Nucleobindin-1 (Nucb1), Mus musculus [Q02819] (entries 1 to 271 of 543)

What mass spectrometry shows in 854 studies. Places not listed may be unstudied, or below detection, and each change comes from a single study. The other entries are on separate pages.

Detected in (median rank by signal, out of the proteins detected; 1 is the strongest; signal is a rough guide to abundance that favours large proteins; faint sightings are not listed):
  saliva | rank 47 of 2700 (1 study)
  orthotopic ovarian tumor | rank 46 of 930 (1 study)
  colon epithelium (Mus musculus with Citrobacter rodentium) | rank 140 of 6300 (1 study)
  lung fibroblasts | rank 180 of 7100 (1 study)
  mast cells | rank 200 of 6600 (1 study)
  sublingual gland | rank 160 of 3900 (1 study)
  podocytes | rank 190 of 5500 (2 studies)
  large intestine | rank 250 of 7300 (1 study)
  tear fluid | rank 110 of 1300 (2 studies, 85 to 140)
  lacrimal gland | rank 130 of 1500 (1 study)
  skin fibroblasts | rank 250 of 5400 (1 study)
  colon enterocytes | rank 140 of 1500 (1 study)
  mini-oocytes | rank 290 of 6000 (1 study)
  colon epithelial cells | rank 260 of 4700 (5 studies, 150 to 930)
  Purkinje cells | rank 200 of 2600 (1 study)
  colon secretory progenitor cells | rank 140 of 1100 (1 study)
  colon absorptive progenitor cells | rank 170 of 1600 (1 study)
  colonic mucus | rank 170 of 1500 (1 study)
  amniotic fluid | rank 100 of 530 (1 study)
  femur | rank 280 of 3700 (2 studies, 62 to 490)
  glomeruli | rank 460 of 9700 (1 study)
  urine | rank 120 of 600 (6 studies, 60 to 240)
  small intestine epithelium | rank 330 of 4200 (2 studies, 210 to 450)
  Hoxb8 progenitor cells | rank 350 of 4800 (1 study)
  MIN6 cells | rank 380 of 5600 (2 studies, 360 to 410)
  full-grown oocytes | rank 300 of 3200 (2 studies, 280 to 330)
  dorsal root ganglion macrophages | rank 230 of 1900 (1 study)
  small intestine | rank 420 of 6000 (2 studies, 240 to 600)
  pancreatic epithelial cells | rank 400 of 5400 (1 study)
  Renca cells | rank 160 of 920 (1 study)
  prostate | rank 300 of 3100 (2 studies, 180 to 430)
  intestine | rank 480 of 7600 (3 studies, 310 to 500)
  kidney glomerulus | rank 520 of 8800 (1 study)
  kidney tubules | rank 440 of 6100 (2 studies, 420 to 450)
  astrocytes | rank 460 of 6800 (2 studies, 400 to 520)
  cerebrospinal fluid | rank 190 of 1100 (7 studies, 96 to 250)
  afferent mesenteric lymph | rank 100 of 330 (1 study)
  proximal colon | rank 440 of 5900 (1 study)
  colon crypt stem cells | rank 230 of 1600 (1 study)
  pericytes | rank 420 of 5000 (1 study)
  spermatocytes | rank 500 of 7000 (1 study)
  liver sinusoidal endothelial cells | rank 490 of 6500 (1 study)
  hematopoietic progenitor cells | rank 500 of 6600 (1 study)
  Y1 cells | rank 370 of 3400 (1 study)
  gonadal adipose tissue | rank 520 of 6400 (1 study)
  pancreatic islets | rank 480 of 5500 (7 studies, 220 to 900)
  blood progenitor cells | rank 590 of 8300 (1 study)
  glomerular endothelial cells | rank 420 of 4000 (1 study)
  cardiac endothelial cells | rank 310 of 2100 (1 study)
  distal colon | rank 520 of 6000 (1 study)
  liver-recruited macrophages | rank 460 of 4600 (1 study)
  mesangial cells | rank 400 of 3500 (1 study)
  intestinal organoids | rank 470 of 4600 (3 studies, 270 to 1200)
  cytotoxic T cells | rank 570 of 6600 (5 studies, 480 to 800)
  hematopoietic stem cells | rank 280 of 1500 (3 studies, 240 to 480)
  ascites | rank 280 of 1500 (2 studies, 260 to 290)
  right atrium | rank 540 of 5500 (1 study)
  trachea | rank 260 of 1300 (1 study)
  liver endothelial cells | rank 470 of 4100 (1 study)
  MutuDC cells | rank 600 of 6400 (1 study)
  reprogrammed hepatocytes | rank 460 of 3800 (1 study)
  macrophages | rank 550 of 5500 (2 studies, 480 to 620)
  Hoxb8-derived neutrophils | rank 470 of 3900 (1 study)
  peritoneal mast cells | rank 520 of 4700 (1 study)
  left atrium | rank 560 of 5500 (1 study)
  kidney abscess (Mus musculus with Staphylococcus aureus) | rank 340 of 2100 (1 study)
  efferent mesenteric lymph | rank 140 of 350 (1 study)
  intestinal epithelial cells | rank 650 of 7300 (1 study)
  dorsal root ganglion | rank 680 of 7900 (3 studies, 400 to 790)
  Th2 cells | rank 650 of 7200 (2 studies, 530 to 760)
  pulmonary artery smooth muscle cells | rank 360 of 2200 (1 study)
  GT1-7 cells | rank 480 of 3700 (1 study)
  pelvis | rank 630 of 6100 (1 study)
  bone marrow-derived dendritic cells | rank 440 of 2900 (2 studies, 390 to 480)
  cultured microglia | rank 680 of 7000 (1 study)
  cecum | rank 530 of 4200 (1 study)
  B16-F10 cells | rank 700 of 7400 (1 study)
  cortico-hippocampal neurons | rank 500 of 3800 (1 study)
  gonadal white adipose tissue | rank 270 of 1000 (1 study)
  splenic red pulp macrophages | rank 660 of 6400 (1 study)
  Neuro-2a cells | rank 700 of 6900 (3 studies, 540 to 1800)
  ovary | rank 700 of 6900 (2 studies, 600 to 800)
  Hoxb8-derived macrophages | rank 610 of 5100 (2 studies, 500 to 720)
  epididymal white adipose tissue | rank 590 of 4800 (5 studies, 290 to 1500)
  diaphragm | rank 670 of 6100 (1 study)
  AML cells | rank 640 of 5600 (1 study)
  renal proximal tubule cells | rank 390 of 2000 (1 study)
  inhibitory forebrain neurons | rank 530 of 3800 (1 study)
  kidney medullary cells | rank 560 of 4200 (1 study)
  Hoxb8-FL cells | rank 440 of 2600 (1 study)
  alveolar type 2 cells | rank 540 of 3700 (1 study)
  forearm bone | rank 700 of 6400 (1 study)
  round spermatids | rank 690 of 6100 (2 studies, 420 to 960)
  colon | rank 510 of 3300 (12 studies, middle half 350 to 620)
  forebrain | rank 780 of 7600 (1 study)
  jejunum | rank 660 of 5400 (3 studies, 530 to 1600)
  intestinal crypts | rank 550 of 3800 (2 studies, 520 to 580)
  abscess interface (Mus musculus with Staphylococcus aureus) | rank 420 of 2200 (1 study)
  activated CD4+ T cells | rank 620 of 4600 (2 studies, 600 to 630)
  osteoclasts | rank 530 of 3400 (1 study)
  microglia | rank 720 of 6000 (9 studies, middle half 500 to 960)
  hippocampal CA pyramidal cell layer | rank 570 of 3800 (1 study)
  glomerulus | rank 610 of 4200 (5 studies, 490 to 930)
  iKras PDAC cells | rank 680 of 5100 (1 study)
  peritoneal exudate cells | rank 650 of 4700 (1 study)
  pancreatic cancer organoids | rank 680 of 5100 (1 study)
  embryo head | rank 830 of 7400 (1 study)
  cardiac outflow tract | rank 760 of 6200 (1 study)
  posterior presomitic mesoderm | rank 830 of 7400 (1 study)
  colon tuft cells | rank 280 of 830 (1 study)
  preosteoclasts | rank 740 of 5600 (1 study)
  intestinal villus | rank 320 of 1000 (1 study)
  hepatoma cells | rank 930 of 8600 (1 study)
  granulosa cells | rank 570 of 3200 (1 study)
  monocytic MDSCs | rank 430 of 1900 (1 study)
  oocytes | rank 450 of 2000 (7 studies, 170 to 1100)
  NIH-3T3 cells | rank 680 of 4600 (8 studies, middle half 640 to 810)
  RAW264.7 cells | rank 710 of 4900 (5 studies, 41 to 1300)
  pancreatic cancer cells | rank 860 of 7100 (1 study)
  Ba/F3 cells | rank 720 of 4900 (3 studies, 540 to 800)
  peritoneal macrophages | rank 850 of 6800 (1 study)
  hepatocytes | rank 750 of 5300 (4 studies, 120 to 1800)
  anterior presomitic mesoderm | rank 900 of 7500 (1 study)
  bone marrow-derived dendritic cells (Mus musculus with Murine coronavirus) | rank 530 of 2600 (1 study)
  somites | rank 910 of 7500 (1 study)
  bone marrow-derived macrophages | rank 630 of 3600 (13 studies, middle half 490 to 1100)
  natural killer cells | rank 720 of 4600 (2 studies, 510 to 920)
  fetal liver HSPCs | rank 660 of 3800 (1 study)
  primary myoblasts | rank 760 of 5000 (2 studies, 430 to 1100)
  bone marrow inflammatory monocytes | rank 880 of 6700 (1 study)
  bone marrow monocytes | rank 700 of 4100 (1 study)
  cortical neurons (Mus musculus with West Nile virus) | rank 760 of 4800 (1 study)
  neural stem cells | rank 650 of 3600 (4 studies, 230 to 1000)
  BV-2 cells | rank 850 of 6000 (5 studies, 430 to 1200)
  fibroblasts | rank 880 of 6400 (2 studies, 400 to 1400)
  lung tumor | rank 790 of 5000 (2 studies, 760 to 810)
  KP-1 cells | rank 670 of 3600 (1 study)
  lung endothelial cells | rank 340 of 900 (1 study)
  gonadal white adipocytes | rank 990 of 7600 (1 study)
  kidney | rank 820 of 5100 (26 studies, middle half 700 to 1200)
  stomach | rank 1000 of 7700 (3 studies, 680 to 1300)
  preCFU-E bone marrow progenitors | rank 770 of 4400 (1 study)
  calvaria | rank 780 of 4600 (1 study)
  KPK cells | rank 710 of 3700 (1 study)
  paw skin | rank 980 of 6900 (2 studies, 840 to 1100)
  brain endothelial cells | rank 660 of 3100 (7 studies, 390 to 1000)
  hippocampal neurons | rank 1000 of 7300 (2 studies, 640 to 1400)
  lung adenocarcinoma cells | rank 900 of 5500 (1 study)
  BMA3.1A7 cells | rank 900 of 5500 (1 study)
  cortical neurons | rank 870 of 5200 (8 studies, middle half 540 to 1200)
  blood basophils | rank 730 of 3700 (1 study)
  aorta | rank 640 of 2800 (6 studies, 380 to 1100)
  preMegE bone marrow progenitors | rank 800 of 4200 (1 study)
  mIMCD-3 cells | rank 880 of 5100 (2 studies, 780 to 980)
  C2C12 myotubes | rank 750 of 3700 (4 studies, 510 to 1900)
  MII oocytes | rank 900 of 5200 (3 studies, 720 to 1900)
  lung | rank 940 of 5700 (19 studies, middle half 680 to 1000)
  cortical cultures | rank 640 of 2700 (2 studies, 330 to 950)
  sciatic nerve | rank 1000 of 6400 (5 studies, 510 to 1900)
  synovial fluid | rank 550 of 2000 (1 study)
  Paneth cells (Mus musculus with Salmonella enterica) | rank 850 of 4600 (1 study)
  spinal cord stem cell cultures | rank 880 of 4900 (1 study)
  testis | rank 900 of 5200 (9 studies, middle half 610 to 1200)
  CD8+ T cells | rank 1000 of 6500 (14 studies, middle half 810 to 1300)
  spermatogonia | rank 980 of 5900 (2 studies, 670 to 1300)
  T cells | rank 990 of 6100 (3 studies, 800 to 1700)
  thymus | rank 1100 of 7800 (3 studies, 770 to 1200)
  cortical GFP-negative cells | rank 800 of 3900 (2 studies, 710 to 880)
  intestinal crypt (Paneth cell-enriched) | rank 400 of 1000 (1 study)
  immortalized bone marrow-derived macrophages | rank 850 of 4400 (5 studies, 720 to 1100)
  subcutaneous white adipose tissue | rank 1000 of 6100 (3 studies, 500 to 1700)
  adipose tissue | rank 1000 of 6500 (1 study)
  Paneth cells | rank 880 of 4600 (1 study)
  bone marrow stromal cells | rank 370 of 800 (1 study)
  neuroblastoma tumor | rank 1200 of 8200 (2 studies, 1100 to 1300)
  dentate gyrus granule cell layer | rank 810 of 3700 (1 study)
  NCU10K cells | rank 790 of 3600 (1 study)
  small cell lung cancer cells | rank 1000 of 5700 (1 study)
  gastric epithelial cells | rank 870 of 4400 (1 study)
  calvarial osteoblasts | rank 920 of 4800 (1 study)
  pancreatic beta cells | rank 690 of 2700 (2 studies, 260 to 1100)
  lineage-negative bone marrow cells | rank 840 of 4000 (1 study)
  liver | rank 900 of 4500 (93 studies, middle half 670 to 1200)
  bEnd.3 cells | rank 980 of 5300 (2 studies, 740 to 1200)
  skin | rank 700 of 2700 (3 studies, 430 to 1400)
  embryonic fibroblasts | rank 960 of 5100 (24 studies, middle half 570 to 1500)
  skeletal muscle endothelial cells | rank 380 of 810 (1 study)
  EpH4 cells | rank 580 of 1800 (1 study)
  spleen | rank 1100 of 6300 (12 studies, middle half 850 to 1300)
  submandibular gland | rank 860 of 3900 (1 study)
  forepaw | rank 820 of 3500 (1 study)
  E0771 cells | rank 1100 of 6000 (1 study)
  thalamus | rank 1300 of 8800 (1 study)
  cochlea | rank 500 of 1300 (1 study)
  oocytes and preimplantation embryos | rank 720 of 2600 (1 study)
  head | rank 1100 of 5800 (1 study)
  colon (Mus musculus with Citrobacter rodentium) | rank 980 of 4700 (1 study)
  cultured hippocampal neurons | rank 950 of 4400 (1 study)
  tail tendon | rank 690 of 2300 (1 study)
  activated B cells | rank 1300 of 7800 (2 studies, 1000 to 1500)
  spinal cord neural stem cells | rank 1100 of 5400 (1 study)
  kidney cortex | rank 600 of 1700 (2 studies, 420 to 790)
  CD4+ T cells | rank 1100 of 6100 (9 studies, middle half 940 to 1400)
  activated splenocytes | rank 1000 of 5000 (1 study)
  blood serum | rank 420 of 840 (3 studies, 240 to 530)
  lung neutrophils | rank 920 of 4000 (2 studies, 920 to 930)
  mixed forebrain culture | rank 850 of 3300 (1 study)
  ileum (Mus musculus with Schistosoma mansoni) | rank 490 of 1100 (1 study)
  C2C12 myoblasts | rank 620 of 1700 (1 study)
  ileum | rank 600 of 1600 (3 studies, 530 to 600)
  cardiomyocytes | rank 1200 of 5800 (2 studies, 870 to 1400)
  1-cell embryo | rank 680 of 2000 (2 studies, 580 to 780)
  LSK hematopoietic stem and progenitor cells | rank 600 of 1500 (1 study)
  morula | rank 880 of 3300 (3 studies, 510 to 1300)
  bone marrow pro/pre-B cells | rank 1000 of 4200 (1 study)
  bone marrow neutrophils | rank 990 of 4000 (3 studies, 590 to 1300)
  spleen T cells | rank 900 of 3300 (1 study)
  cecal submucosal edema | rank 710 of 2100 (1 study)
  activated T cells | rank 750 of 2300 (1 study)
  bone marrow | rank 1100 of 4400 (4 studies, 550 to 1400)
  embryonic cerebral cortex | rank 1300 of 6200 (2 studies, 1200 to 1400)
  neural progenitor cells | rank 780 of 2400 (3 studies, 700 to 1500)
  retinal progenitor cells | rank 1100 of 4700 (1 study)
  blood plasma | rank 500 of 960 (7 studies, 310 to 990)
  naive CD4+ T cells | rank 950 of 3500 (4 studies, 730 to 1200)
  AML12 cells | rank 1000 of 4100 (3 studies, 690 to 1500)
  cortical cultures (Mus musculus with Human alphaherpesvirus 1) | rank 1000 of 4100 (1 study)
  naive CD8+ T cells | rank 1100 of 4700 (2 studies, 1000 to 1200)
  γδT17 cells | rank 1300 of 6100 (1 study)
  MPC3 cells | rank 850 of 2500 (1 study)
  heart left ventricle | rank 900 of 2900 (3 studies, 840 to 1500)
  spleen B cells | rank 1300 of 5900 (2 studies, 1300 to 1400)
  left ventricle | rank 1200 of 4800 (5 studies, 740 to 1800)
  rectus femoris muscle | rank 890 of 2700 (1 study)
  right ventricle | rank 1200 of 4900 (3 studies, 810 to 1800)
  neural retina | rank 1400 of 6200 (2 studies, 1200 to 1500)
  germinal vesicle oocytes | rank 1100 of 3800 (2 studies, 670 to 1400)
  suprachiasmatic nucleus | rank 670 of 1500 (1 study)
  tendon | rank 940 of 3000 (2 studies, 380 to 1500)
  brown adipose tissue | rank 1200 of 4500 (10 studies, middle half 1100 to 1300)
  forebrain excitatory neurons | rank 1200 of 4700 (1 study)
  bronchoalveolar lavage fluid | rank 570 of 1100 (1 study)
  spinal cord macrophages | rank 1600 of 8400 (1 study)
  cerebral microvessels | rank 840 of 2300 (1 study)
  aortic arch | rank 790 of 1900 (2 studies, 380 to 1200)
  back skin | rank 1100 of 3600 (1 study)
  Th17 cells | rank 1200 of 4600 (2 studies, 930 to 1500)
  neocortex | rank 1300 of 5100 (1 study)
  induced regulatory T cells | rank 1100 of 3800 (1 study)
  sperm | rank 1200 of 4200 (3 studies, 230 to 1300)
  dentate gyrus | rank 1100 of 3800 (2 studies, 810 to 1500)
  lymph node fibroblastic reticular cells | rank 980 of 2800 (1 study)
  hepatocellular carcinoma tumor | rank 620 of 1100 (1 study)
  immortalized macrophages | rank 1300 of 4900 (1 study)
  muscle satellite cells | rank 980 of 2700 (1 study)
  heart endothelial cells | rank 550 of 820 (1 study)
  gastruloids | rank 1400 of 5000 (1 study)
  tenocytes | rank 1500 of 6200 (1 study)
  subcutaneous adipose tissue | rank 1800 of 8700 (1 study)
  B cells | rank 1500 of 6000 (3 studies, 890 to 2600)
  metaphase II oocytes | rank 800 of 1600 (1 study)
  embryo | rank 1500 of 5400 (2 studies, 1300 to 1600)
  cornea | rank 590 of 880 (1 study)
  spinal cord | rank 1200 of 3500 (3 studies, 1100 to 2100)
  4-cell embryo | rank 910 of 2000 (3 studies, 790 to 1000)
  3T3-L1 adipocytes | rank 1100 of 3000 (1 study)
  pancreas | rank 1700 of 7000 (3 studies, 1400 to 2000)
  muscle-tendon junction | rank 1200 of 3400 (1 study)
  prefrontal cortex | rank 1500 of 5600 (4 studies, 1500 to 2000)
  ventral tegmental area | rank 1200 of 3200 (1 study)
  late 1-cell embryo | rank 1500 of 5200 (2 studies, 1100 to 1900)